TG 16:0_34:5

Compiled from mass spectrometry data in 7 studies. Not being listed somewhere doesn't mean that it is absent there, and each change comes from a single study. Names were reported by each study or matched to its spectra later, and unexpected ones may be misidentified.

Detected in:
  blood plasma (Homo sapiens): 3 studies
  blood serum (Homo sapiens): 1 study
  umbilical cord blood plasma (Homo sapiens): 1 study
  liver (Mus musculus): 1 study
  white adipose tissue (Myotis lucifugus): 1 study

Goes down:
  chronic 10% CCl4 vs olive oil control [liver of adult male mice]: 2.9× (n=6)